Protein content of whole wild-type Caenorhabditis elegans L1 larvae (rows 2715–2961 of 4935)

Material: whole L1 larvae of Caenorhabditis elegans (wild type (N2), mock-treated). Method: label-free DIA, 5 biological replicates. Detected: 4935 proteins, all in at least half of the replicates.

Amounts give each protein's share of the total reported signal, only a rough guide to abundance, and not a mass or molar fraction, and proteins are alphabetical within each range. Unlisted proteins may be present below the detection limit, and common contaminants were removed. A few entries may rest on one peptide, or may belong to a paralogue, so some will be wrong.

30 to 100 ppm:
symbol,description
aakb-1,AMP-Activated Kinase Beta subunit
acp-5,ACid Phosphatase family
acs-7,Acyl-CoA synthetase 7
afd-1,AFaDin (Actin filament binding protein) homolog
afmd-2,Alpha/beta hydrolase fold-3 domain-containing protein
aipr-1,Aryl hydrocarbon receptor Interacting Protein (AIP) Related
aka-1,A Kinase Anchor protein
aspm-1,Calponin-homology (CH) domain-containing protein
bca-2,Carbonic anhydrase
bcmo-2,"Beta-Carotene 15,15'-MonoOxygenase"
bed-2,BED-type zinc finger putative transcription factor
bli-3,Dual oxidase 1
C01H6.8,"Sensitive to high expression protein 9, mitochondrial"
C06A1.2,Transcellular chaperone signaling (X)cross tissue
C09G4.4,C09G4.4 protein
C12D12.1,IgGFc_binding domain-containing protein
C13F10.7,CCHC-type domain-containing protein
C15F1.1,Uncharacterized protein
C18A11.3,DUF4309 domain-containing protein
C23H3.3,K Homology domain-containing protein
C27F2.9,JmjC domain-containing protein
C30F2.3,"Intrinsically Disordered Protein, expressed in Pharynx"
C30H6.8,protein-disulfide reductase
C33G8.4,Inhibitor_I29 domain-containing protein
C43H6.3,ANK_REP_REGION domain-containing protein
C46H11.2,Flavin-containing monooxygenase
C47D12.2,Dymeclin
C50B8.1,RRM domain-containing protein
C50D2.8,Luc7-like protein 3
C53D5.5,Gamma-glutamyltranspeptidase 1
ccnk-1,Cyclin-like domain-containing protein
cir-1,CIR (Transcription factor CBF1 Interacting coRepressor) homolog
col-42,COLlagen
cox-11,Cytochrome OXidase assembly protein
cpin-1,CyPIN (Guanine aminohydrolase) homolog
cpsf-4,Cleavage and Polyadenylation Specificity Factor
cyp-29a2,CYtochrome P450 family
cyp-33e2,CYtochrome P450 family
D2045.8,BTB domain-containing protein
D2045.9,Glycosyltransferase 25 family member
dhhc-8,Palmitoyltransferase
dhs-8,"DeHydrogenases, Short chain"
dip-2,Disco-Interacting Protein 2 homolog
dod-24,Downstream Of DAF-16 (Regulated by DAF-16)
E04F6.6,Secreted protein
efhd-1,EF HanD calcium binding protein
ekl-1,Tudor domain-containing protein
epg-7,Ectopic P Granules
era-1,Embryonic mRna (mRNA) Anterior
exc-7,RRM domain-containing protein
exos-3,EXOSome (Multiexonuclease complex) component
F01D5.5,ShKT domain-containing protein
F02H6.2,DUF4200 domain-containing protein
F10E7.9,Amino acid permease/ SLC12A domain-containing protein
F13G3.7,SLC (SoLute Carrier) homolog
F15A4.6,ShKT domain-containing protein
F17B5.8,Fuz_longin_1 domain-containing protein
F17C11.10,WDHD1/CFT4 second beta-propeller domain-containing protein
F17C11.7,"Phosphatidylinositol glycan, class T"
F19F10.3,DUF4440 domain-containing protein
F21D12.3,Amino acid transporter transmembrane domain-containing protein
F23F1.10,Reverse transcriptase domain-containing protein
F25B4.5,Pre-mRNA-processing factor 39
F25F8.1,B box-type domain-containing protein
F25H8.2,H/ACA ribonucleoprotein complex non-core subunit NAF1
F28C1.1,Suppressor of white apricot N-terminal domain-containing protein
F28H1.4,MARVEL domain-containing protein
F29A7.4,CB1 cannabinoid receptor-interacting protein 1
F29C6.1,TCTP domain-containing protein
F35B12.3,Prion-like-(Q/N-rich)-domain-bearing protein
F36A2.2,tRNA-dihydrouridine(16/17) synthase [NAD(P)(+)]
F36H9.7,UPAR/Ly6 domain-containing protein
F37C12.1,Splicing factor YJU2
F37H8.3,HAD family phosphatase
F38B6.4,Trifunctional purine biosynthetic protein adenosine-3
F39H11.1,Craniofacial development protein 1
F40F12.7,histone acetyltransferase
F40F4.7,N-terminal methionine N(alpha)-acetyltransferase NatE
F41E7.1,Cation/H+ exchanger transmembrane domain-containing protein
F53B3.5,Conserved plasma membrane protein
F54C9.9,Protein KRI1 homolog
F54D7.2,EthanolaminePhosphoTransferase 1 homolog
F55D12.2,CRAL-TRIO domain-containing protein
F56C9.7,DUF19 domain-containing protein
F56G4.6,Rod_C domain-containing protein
F58F9.3,Restriction endonuclease
F58G6.7,Copper transport protein
F59A6.10,TIL domain-containing protein
F59B1.8,CHK kinase-like domain-containing protein
farl-11,FAR (Factor ARrest) Like
fbxc-52,F-box C protein
flap-1,FLi1-Associated Protein homolog
glo-1,Gut granule LOss
gst-11,Glutathione S-Transferase
H06H21.8,CHK kinase-like domain-containing protein
H14N18.4,Gamma-glutamyltranspeptidase 1
H28G03.1,RRM domain-containing protein
hacd-1,Hydroxy-Acyl-CoA Dehydrogenase
haf-6,HAlF transporter (PGP related)
herc-1,HECT and RCC domain E3 ubiquitin ligase
hpo-10,SAC3/GANP/THP3 conserved domain-containing protein
hsp-16.2/hsp-16.1,Heat shock protein hsp-16.2
hum-8,"Heavy chain, Unconventional Myosin"
hut-1,Yeast Homolog UDP-Gal Transporter
inso-1,INSOmniac (Drosophila sleep affecting) homolog
ipla-7,Intracelllar PhosphoLipase A family
irg-4,Infection Response protein
K11D2.5,Mitochondrial transcription termination factor family protein
K11H12.8,Growth hormone-inducible transmembrane protein
kcmf-1,E3 ubiquitin-protein ligase kcmf-1
kgb-2,Mitogen-activated protein kinase
knl-3,Kinetochore NuLl
laat-1,Lysosome Associated Amino acid Transporter
lact-3,Beta-LACTamase domain containing
let-504,NF-kappa-B-activating protein C-terminal domain-containing protein
lig-4,DNA ligase IV
lin-10,Protein lin-10
lpd-3,LiPid Depleted
lron-11,1D304
lron-2,ELRR (Extracellular Leucine-Rich Repeat) ONly
M01H9.3,Expressed conserved protein
M04C9.3,Pyroglutamyl-peptidase 1
mab-31,Male abnormal protein mab-31
madf-9,MADF domain transcription factor
maea-1,MAEA (MAcrophage Erythroblast Attacher protein) homolog
math-20,MATH (Meprin-associated Traf homology) domain containing
max-2,Serine/threonine-protein kinase max-2
mdf-2,MAD (Yeast Mitosis arrest DeFicient) related
memo-1,Protein memo-1 homolog
mif-2,MIF-like protein mif-2
mmab-1,MethylMalonic Aciduria type B homolog
mnat-1,MNAT (Menage a trois) TFIIH subunit
moc-1,MOlybdenum Cofactor biosynthesis
mrp-1,ABC-type glutathione-S-conjugate transporter
mrpl-36,Ribosomal protein
nhr-119,Nuclear Hormone Receptor family
nlp-50,Neuropeptide-Like Protein
nlp-9,Neuropeptide-Like Protein
npp-25,Nuclear Pore complex Protein
nra-1,Nicotinic receptor-associated protein 1
nurf-1,Nucleosome-remodeling factor subunit NURF301-like
osm-10,Major sperm protein
pdpr-1,Pyruvate Dehydrogenase Phosphatase Regulatory subunit
pgp-3,Multidrug resistance protein pgp-3
plc-4,Phosphoinositide phospholipase C
pmp-3,Peroxisomal Membrane Protein related
pmp-4,Peroxisomal Membrane Protein related
ppfr-1,Serine/threonine-protein phosphatase 4 regulatory subunit 1
pqn-60,Prion-like-(Q/N-rich)-domain-bearing protein
prp-38,Yeast PRP (Splicing factor) related
ptb-1,PTB (HnRNP) homolog
ptr-24,PaTched Related family
qns-1,Glutamine-dependent NAD(+) synthetase
R04F11.3,DNA polymerase delta subunit 3
R05D11.5,Transmembrane protein 208
R05D11.9,Sphingomyelin phosphodiesterase 4
R08F11.1,Non-lysosomal glucosylceramidase
rbm-5,RNA Binding Motif protein homolog
rgs-4,Regulator of G protein Signaling
rnp-5,RNP (RRM RNA binding domain) containing
rpoa-12,DNA-directed RNA polymerase subunit
rsbp-1,R-Seven Binding Protein (R7BP) homolog
saeg-1,Suppressor of activated egl-4 protein 1
sao-1,Suppressor of aph-1
scd-1,Suppressor of Constitutive Dauer formation
sec-22,Yeast SEC homolog
set-16,Histone-lysine N-methyltransferase
set-30,SET (Trithorax/polycomb) domain containing
seu-1,Protein seu-1
sft-1,SURF1-like protein
sgn-1,SarcoGlycaN
skr-4,SKp1 Related (Ubiquitin ligase complex component)
sma-9,Transcription factor sma-9
smg-8,Nonsense-mediated mRNA decay factor SMG8
smr-1,SMN (Survival of Motor Neuron protein) Related
spas-1,Spastin homolog
spp-2,SaPosin-like Protein family
srp-2,Serpin domain-containing protein
sut-1,SUppressor of Tau pathology
syg-2,Synaptogenesis protein syg-2
T01G1.2,Transmembrane protein
T02G6.1,Uncharacterized protein
T05C1.2,Protease III
T13H5.1,Protein-tyrosine-phosphatase
T15B7.1,Fibrinogen C-terminal domain-containing protein
T16G12.6,Exportin-T
T20D3.3,Cytochrome Oxidase Assembly subunits
T22F3.2,Ubiquitin carboxyl-terminal hydrolase 36
T22H9.1,rRNA biogenesis protein RRP36
T23B12.8,Putative glycoprotein hormone-beta5
T24C12.3,Carbohydrate kinase PfkB domain-containing protein
T26A5.6,UDENN domain-containing protein
T28B4.1,F-box domain-containing protein
T28H10.2,ShKT domain-containing protein
T28H10.3,legumain
tag-196,Cathepsin F
tag-241,Girdin
tag-260,Interferon regulatory factor 2-binding protein 1 & 2 zinc finger domain-containing protein
tag-353,Ubiquitin-like domain-containing protein
tat-6,Phospholipid-transporting ATPase
tes-1,TEStin (Human testis-derived transcript) homolog
TFIIE-alpha,TFIIE-alpha protein
tre-1,Trehalase
ttr-37,TransThyretin-Related family domain
ubc-14,UBiquitin Conjugating enzyme
ubh-3,Ubiquitin carboxyl-terminal hydrolase
ugt-11,UDP-GlucuronosylTransferase
ugt-16,UDP-glucuronosyltransferase
ugt-29,UDP-GlucuronosylTransferase
ugt-45,UDP-GlucuronosylTransferase
unc-119,Protein unc-119
vps-20,Related to yeast Vacuolar Protein Sorting factor
W01G7.4,Probable RNA polymerase II nuclear localization protein SLC7A6OS
W06B4.2,N-acetyl-D-glucosamine kinase
W06E11.1,RNB domain-containing protein
wago-1,Argonaute protein wago-1
wdr-20,WD repeat-containing protein 20 homolog
XG314,DM13 domain-containing protein
xpb-1,XPB (Xeroderma Pigmentosum complementation group B) related
Y105C5A.8,DUF19 domain-containing protein
Y105E8A.1,Glutaredoxin domain-containing protein
Y105E8A.25,DH domain-containing protein
Y110A7A.9,WD repeat-containing protein 11
Y17G7B.17,Myeloid leukemia factor
Y37E11AM.3,3-dehydrosphinganine reductase
Y38C1AA.1,Phospholipid/glycerol acyltransferase domain-containing protein
Y39A1A.21,Uncharacterized protein
Y39H10A.6,CTLH domain-containing protein
Y48C3A.12,Serine-rich adhesin for platelets
Y48E1C.4,SnoaL-like domain-containing protein
Y50D4B.1,PB1 domain-containing protein
Y51A2D.7,Integrator complex subunit 5
Y54G2A.75,Thioredoxin-like protein
Y57G11C.33,Ras modification protein ERF4
Y60A3A.21,Conserved secreted protein
Y67D8C.3,Inappropriate Vulval cell Proliferation Homolog
Y69A2AR.1,Brix domain-containing protein
Y71F9AR.4,BON domain-containing protein
Y79H2A.3,C2H2-type domain-containing protein
Y87G2A.2,Acyl-coenzyme A thioesterase 8
Y94H6A.3,PRP16
ZC434.9,ShKT domain-containing protein
ZC443.1,NADP-dependent oxidoreductase domain-containing protein
ZC506.1,"alpha-1,2-Mannosidase"
ZC8.6,Phosphatidylinositol 4-kinase type 2
ZK1127.3,Uncharacterized protein
ZK856.16,Ovule protein